== Mus musculus Carnosine N-methyltransferase (Carnmt1) [Q80UY1] ==

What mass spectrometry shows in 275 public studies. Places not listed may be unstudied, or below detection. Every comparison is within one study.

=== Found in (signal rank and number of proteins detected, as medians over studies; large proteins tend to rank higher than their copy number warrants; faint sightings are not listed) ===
quadriceps muscle — rank 480 of 3100 (3 studies, 440 to 720)
extensor digitorum longus muscle — rank 510 of 3400 (2 studies, 400 to 620)
gastrocnemius muscle — rank 500 of 3100 (6 studies, 370 to 700)
rectus femoris muscle — rank 470 of 2700 (1 study)
skeletal muscle — rank 590 of 3300 (15 studies, middle half 510 to 990)
tibialis anterior muscle — rank 520 of 2000 (3 studies, 460 to 680)
gonadal white adipocytes — rank 1100 of 7600 (1 study)
soleus muscle — rank 750 of 3500 (8 studies, middle half 660 to 820)
triceps brachii muscle — rank 580 of 2000 (1 study)
muscle — rank 810 of 3500 (3 studies, 320 to 1600)
diaphragm — rank 1200 of 6100 (1 study)
oocytes — rank 1200 of 3600 (4 studies, 650 to 1300)
MIN6 cells — rank 1800 of 8300 (1 study)
lung adenocarcinoma cells — rank 1600 of 5500 (1 study)
mIMCD3 cells — rank 1500 of 5400 (1 study)
pluripotent stem cells — rank 2000 of 7000 (1 study)
flexor digitorum brevis muscle — rank 1000 of 1700 (1 study)
gastruloids — rank 1800 of 5000 (1 study)
neural stem cells — rank 2000 of 6200 (2 studies, 1200 to 2800)
spinal cord stem cell cultures — rank 2300 of 7700 (1 study)
reticulocytes — rank 1400 of 2700 (1 study)
muscle stem cells — rank 2300 of 6900 (1 study)
leukemia stem cells — rank 2100 of 6100 (2 studies, 1700 to 2600)
bone marrow — rank 2400 of 7600 (2 studies, 2000 to 2800)
MEF cells — rank 2000 of 5100 (1 study)
embryonic stem cells — rank 2000 of 5000 (23 studies, middle half 1800 to 2300)
spinal cord neural stem cells — rank 2100 of 5400 (1 study)
T cells — rank 2400 of 6800 (2 studies, 2400 to 2500)
somites — rank 2600 of 7500 (1 study)
embryo head — rank 2600 of 7400 (1 study)
ovary — rank 2700 of 7900 (1 study)
left ventricle — rank 2200 of 4900 (4 studies, 1500 to 2800)
anterior presomitic mesoderm — rank 2700 of 7500 (1 study)
mast cells — rank 2500 of 6600 (1 study)
muscle-tendon junction — rank 1900 of 3400 (1 study)
CGR8 cells — rank 2500 of 6000 (1 study)
intestine — rank 1600 of 2600 (1 study)
right ventricle — rank 2300 of 4900 (3 studies, 1600 to 2500)
small cell lung cancer cells — rank 2500 of 5700 (1 study)
posterior presomitic mesoderm — rank 2900 of 7400 (1 study)
N9 microglia — rank 2700 of 6300 (1 study)
neuroblastoma tumor — rank 3100 of 8200 (2 studies, 2200 to 4000)
embryo — rank 2500 of 5400 (2 studies, 2400 to 2600)
glomeruli — rank 3400 of 9700 (1 study)
LLC cells — rank 2600 of 5500 (1 study)
heart — rank 2400 of 4700 (16 studies, middle half 2200 to 2800)
AML12 cells — rank 2200 of 4100 (3 studies, 1600 to 2500)
heart left ventricle — rank 2500 of 5000 (3 studies, 2300 to 2800)
immortalized bone marrow-derived macrophages — rank 2900 of 6300 (1 study)
thymus — rank 3300 of 7900 (2 studies, 2800 to 3700)
left atrium — rank 2700 of 5300 (2 studies, 1700 to 3700)
cardiomyocytes — rank 2800 of 5800 (2 studies, 2000 to 3600)
ML-1 cells — rank 3100 of 7000 (1 study)
head — rank 2800 of 5800 (1 study)
right atrium — rank 2800 of 5500 (2 studies, 1800 to 3800)
MII oocytes — rank 2700 of 5200 (2 studies, 2500 to 2900)
activated B cells — rank 3300 of 7800 (2 studies, 3300 to 3400)
kidney medullary cells — rank 2500 of 4200 (1 study)
subcutaneous adipose tissue — rank 3000 of 6200 (2 studies, 760 to 5300)
BV-2 cells — rank 3000 of 6200 (3 studies, 2700 to 3300)
Th2 cells — rank 3300 of 7200 (2 studies, 3100 to 3400)
CD4+ T cells — rank 3300 of 7100 (6 studies, 2700 to 4400)
cytotoxic T cells — rank 3100 of 6400 (4 studies, 2600 to 3500)
MH22a cells — rank 3100 of 6300 (1 study)
C2C12 cells — rank 3100 of 6100 (2 studies, 2700 to 3400)
NIH-3T3 cells — rank 3200 of 6800 (2 studies, 3100 to 3400)
late 2-cell embryo — rank 2800 of 5200 (2 studies, 2600 to 3100)
jejunum — rank 3500 of 7600 (2 studies, 2300 to 4600)
full-grown oocytes — rank 2300 of 3400 (1 study)
late 1-cell embryo — rank 2900 of 5200 (2 studies, 2500 to 3300)
Neuro-2a cells — rank 3400 of 7200 (2 studies, 3300 to 3600)
brown adipose tissue — rank 3000 of 5600 (6 studies, 2400 to 4800)
induced regulatory T cells — rank 2500 of 3800 (1 study)
blastocyst — rank 2900 of 5200 (2 studies, 2900 to 3000)
naive CD4+ T cells — rank 2700 of 4500 (1 study)
CD8+ T cells — rank 3400 of 6700 (7 studies, 1800 to 4400)
podocytes — rank 3500 of 7400 (1 study)
activated CD4+ T cells — rank 2800 of 4600 (2 studies, 2600 to 3000)
tenocytes — rank 3300 of 6200 (1 study)
hepatoma cells — rank 3900 of 8600 (1 study)
lymph node T cells — rank 3500 of 7000 (1 study)
fibroblasts — rank 3700 of 7900 (1 study)
lineage-negative bone marrow cells — rank 2600 of 4000 (1 study)
testis — rank 3700 of 7800 (4 studies, 1900 to 5100)
colon — rank 3500 of 6800 (2 studies, 1700 to 5300)
E0771 cells — rank 3300 of 6000 (1 study)
embryonic fibroblasts — rank 3500 of 6800 (14 studies, middle half 3100 to 4000)
IMG microglial cells — rank 3900 of 7700 (2 studies, 3600 to 4100)
RAW264.7 cells — rank 3500 of 6200 (1 study)
cortical astrocytes — rank 3600 of 6500 (1 study)
immortalized macrophages — rank 3100 of 4900 (1 study)
blood progenitor cells — rank 4000 of 8300 (1 study)
primary myoblasts — rank 3400 of 6000 (1 study)
Ba/F3 cells — rank 3200 of 5300 (2 studies, 3200 to 3300)
LM3 cells — rank 3400 of 5800 (1 study)
lung fibroblasts — rank 3800 of 7100 (1 study)
liver — rank 3600 of 6200 (29 studies, middle half 2900 to 4300)
small intestine epithelium — rank 3200 of 4900 (1 study)
Hepa 1-6 cells — rank 4000 of 7800 (1 study)
kidney — rank 3600 of 6300 (6 studies, 3400 to 5000)
Paneth cells (Mus musculus with Salmonella enterica) — rank 3100 of 4600 (1 study)
paw skin — rank 3800 of 6900 (2 studies, 2500 to 5100)
lung tumor — rank 3100 of 4400 (1 study)
pancreatic cancer cells — rank 3900 of 7100 (1 study)
marginal zone B cells — rank 3300 of 4900 (1 study)
splenic marginal zone B cells — rank 3300 of 4900 (1 study)
cancer-associated fibroblasts — rank 3500 of 5500 (1 study)
Hoxb8 progenitor cells — rank 3300 of 4800 (1 study)
activated splenocytes — rank 3400 of 5000 (1 study)
adipose tissue — rank 3900 of 6500 (1 study)
preosteoclasts — rank 3600 of 5600 (1 study)
embryonic cerebral cortex — rank 3800 of 6200 (2 studies, 3600 to 4000)
subcutaneous white adipose tissue — rank 3800 of 6100 (3 studies, 3300 to 4400)
cardiac outflow tract — rank 3900 of 6200 (1 study)
skin fibroblasts — rank 3600 of 5400 (1 study)
kidney glomerulus — rank 4600 of 8800 (1 study)
hematopoietic progenitor cells — rank 4000 of 6600 (1 study)
lung — rank 4500 of 8400 (5 studies, 2300 to 5000)
AML cells — rank 3700 of 5600 (1 study)
MutuDC cells — rank 4000 of 6400 (1 study)
cortical neurons — rank 3900 of 6200 (2 studies, 3100 to 4800)
B cells — rank 4200 of 7000 (2 studies, 4000 to 4300)
B16 cells — rank 3700 of 5600 (1 study)
colon epithelial cells — rank 3900 of 5800 (2 studies, 3100 to 4700)
NSC-34 cells — rank 4100 of 6300 (1 study)
sciatic nerve — rank 4200 of 6800 (2 studies, 4100 to 4400)
retina — rank 4000 of 6100 (1 study)
spinal cord macrophages — rank 4800 of 8400 (1 study)
cultured microglia — rank 4400 of 7000 (1 study)
hepatocytes — rank 4700 of 7700 (2 studies, 4100 to 5300)
round spermatids — rank 4500 of 7000 (1 study)
gonadal adipose tissue — rank 4300 of 6400 (1 study)
spleen — rank 4900 of 8100 (7 studies, 2900 to 5200)
spermatocytes — rank 4500 of 7000 (1 study)
large intestine — rank 4600 of 7300 (1 study)
microglia — rank 4600 of 7000 (1 study)
stomach — rank 4900 of 7700 (2 studies, 4700 to 5100)
small intestine — rank 4600 of 6900 (1 study)
visceral adipose tissue — rank 5300 of 8700 (1 study)
pancreatic islets — rank 5200 of 8500 (2 studies, 5000 to 5400)
brain — rank 6300 of 11000 (1 study)

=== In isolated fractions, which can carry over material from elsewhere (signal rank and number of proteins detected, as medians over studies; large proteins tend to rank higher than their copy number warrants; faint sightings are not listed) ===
skeletal muscle, cytosol — rank 300 of 1500 (1 study)
gastrocnemius muscle, soluble fraction — rank 540 of 4300 (1 study)
skeletal muscle, soluble fraction — rank 510 of 3100 (1 study)
mesothelial cells, cytosol — rank 930 of 4200 (1 study)
heart left ventricle, soluble fraction — rank 1200 of 5500 (1 study)
embryonic stem cells, chromatin — rank 1500 of 7900 (1 study)
bone marrow, cytoplasm — rank 1900 of 8000 (1 study)

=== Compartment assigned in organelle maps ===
cytoplasm — liver

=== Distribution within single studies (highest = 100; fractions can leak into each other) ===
right ventricle 100, left ventricle 86, left atrium 39, right atrium 34
BV-2 cells 100, microglia 24, cultured microglia 19
liver 100, kidney 88, brain 51
skeletal muscle 100, heart 13, bone marrow 11, spleen 7, down to brain 2
paw skin 100, sciatic nerve 36, dorsal root ganglion 13
fractions of neural stem cells: cytosol 100, whole 53, nucleus 22
fractions of 4T1 cells: large extracellular vesicles 100, 2800 g pellet 61, blebbisomes 49, small extracellular vesicles 35, down to motile vesicles 32

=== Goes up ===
primary B cells from mouse lymph nodes; activated vs naive: 1.7-fold (n=3)
B cells purified from lymph nodes of adult C57BL/6 mice; anti-CD40 + IL-4 (40 h) vs naive: 2-fold (n=3)
B cells purified from lymph nodes of adult C57BL/6 mice; anti-IgM (40 h) vs naive: 1.9-fold (n=3)
B cells purified from lymph nodes of adult C57BL/6 mice; anti-IgM + anti-CD40 (40 h) vs naive: 2.2-fold (n=3)
B cells purified from lymph nodes of adult C57BL/6 mice; anti-IgM + anti-CD40 + IL-4 (40 h) vs naive: 2.6-fold (n=3)
B cells purified from lymph nodes of adult C57BL/6 mice; anti-IgM + IL-4 (40 h) vs naive: 2.7-fold (n=3)
CD8+ T cells from wild-type mice; CD3/CD28 stimulation for 48 h vs not stimulated, Foxk1 knockout: 2.1-fold (n=4)
cultured mouse cells with mutant ZNG1 vs cultured mouse cells with wild-type ZNG1; ZNG1 mutant vs wild type, both with Beng50: 2.8-fold (n=4)
mouse embryonic fibroblasts and early iPSC colonies during reprogramming with Yamanaka factors; day 3 vs day 0 of reprogramming, wild-type: 3.1-fold (n=3)
mouse embryonic fibroblasts and early iPSC colonies during reprogramming with Yamanaka factors; day 3 vs day 0 of reprogramming, CYLD-deficient: 2.8-fold (n=3)
immortalized mouse macrophages with CRISPR MARCKS knockout; LPS (24 h) vs untreated, in MARCKS knockout cells: 2.2-fold (n=3)
mouse NIH-3T3 fibroblasts; valinomycin with oleic acid vs valinomycin alone: quantified only in Valinomycin + oleic acid (n=3)
oocytes isolated from mouse ovaries; postnatal day 5 vs day 2: 1.5-fold (n=6)
retina of Oat mutant mouse line; Oat knockout vs heterozygous: 3.6-fold (n=4)
sorted male germ cells from mouse testis; zygotene vs leptotene spermatocytes: 1.7-fold (n=3)

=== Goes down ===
membrane fraction of bone marrow cells from INR leukemic mice co-cultured with bone marrow endothelial cells; Compound 27 Elovl1 inhibitor (7 days) vs vehicle: 1.5-fold (n=3)
mouse embryonic fibroblasts and early iPSC colonies during reprogramming with Yamanaka factors; CYLD-deficient vs wild-type, day 3 of reprogramming: 2.6-fold (n=3)
mouse embryonic fibroblasts and early iPSC colonies during reprogramming with Yamanaka factors; CYLD-deficient vs wild-type, day 4 of reprogramming: 2.5-fold (n=3)
gastrocnemius muscle of adult male mice; COX10 knockout vs wild type: 2.1-fold (n=3)
mouse embryonic stem cell-derived gastruloids; 96 h vs 0 h: 1.7-fold (n=3)
mouse embryonic stem cell-derived gastruloids; 120 h vs 0 h: 1.7-fold (n=3)
mouse embryonic stem cell-derived gastruloids; 72 h vs 0 h: 1.7-fold (n=3)
heart of young mice; cardiac-specific Cox10 knockout vs wild type: 1.5-fold (n=5)
NP-40 soluble fraction of left ventricles of 14-17 week old mice; Rbm20 R636Q knock-in vs wild type: 1.3-fold (n=6)
hippocampus of 10-week-old male mice; CMTR1 conditional knockout (Emx1-Cre) vs wild type: 1.4-fold (n=4)
livers of adult female mice after 24 h fasting; hepatocyte Tsc1 knockout with RagA GTP vs wild type: 1.5-fold (n=4)
quiescent primary lung fibroblasts from mice, grown to confluence in culture; 32 °C vs 37 °C, both in 350 mOsm/l medium: 1.3-fold (n=2)
macrophages differentiated in culture from mouse Hoxb8 progenitors with M-CSF; poly(I:C) (10 µg/ml, 24 h) vs untrained: 1.6-fold (n=4)
cultured primary mouse mast cells; IgE and IL-33 vs untreated: 1.8-fold (n=4)
cultured primary mouse mast cells; IL-4 and IL-33 vs untreated: 1.7-fold (n=4)
cultured primary mouse mast cells; IgE, IL-4 and IL-33 vs untreated: 1.6-fold (n=4)
oocyte-like cells (mini-oocytes) induced in culture from mouse embryonic stem cells vs fully grown oocytes collected from ovaries of mice; 4F mini-oocytes (day 21) vs in vivo fully grown oocytes: 2-fold (n=3)
oocytes isolated from mouse ovaries; postnatal day 15 vs day 10: 1.5-fold (n=6)
phagosomes isolated from RAW264.7 mouse macrophages; IFN-γ activation vs resting: 2.5-fold (n=3)
right ventricle of mice; Pkp2 conditional knockout vs control: 1.7-fold (n=5)

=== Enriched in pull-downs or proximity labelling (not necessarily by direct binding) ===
streptavidin pull-downs of biotin-tetrazine clicked proteins from mouse DC2.4 dendritic cells; 10 µM sterculic acid vs vehicle, no LPS: 2.1-fold (n=3)
streptavidin pull-downs of biotin-tetrazine clicked proteins from mouse DC2.4 dendritic cells; 10 µM sterculic acid vs vehicle, both after 100 ng/mL LPS for 24 h: 2.6-fold (n=3)

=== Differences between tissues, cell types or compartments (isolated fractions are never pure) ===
extracellular vesicles from mouse 4T1 breast cancer cells; MoVes vs large EVs: 3.1-fold lower (n=3)
FACS-sorted cells from mouse embryonic stem cell-derived gastruloids; BFP-positive vs reporter-negative cells: 1.7-fold higher (n=3)
Mus musculus; heart vs skeletal muscle: 4.8-fold lower (n=4)
Mus musculus; kidney vs brain: 1.7-fold higher (n=2)
heart tissue of mice; left atrium vs left ventricle: 2.1-fold lower (n=3)
Mus musculus; liver vs brain: 1.9-fold higher (n=2)
mouse neural stem cells; nucleus vs whole cell input: 2.2-fold lower (n=4)
mouse neural stem cells; nucleus vs cytosol: 4.4-fold lower (n=4)
heart tissue of mice; right atrium vs right ventricle: 3-fold lower (n=3)

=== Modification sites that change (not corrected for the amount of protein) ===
Y245 phosphotyrosine (Q80UY1): mouse NMuMG mammary epithelial cells stably expressing the indicated construct; Fgfr2 lacking exon 18 vs full-length Fgfr2: 1.7-fold higher (n=3)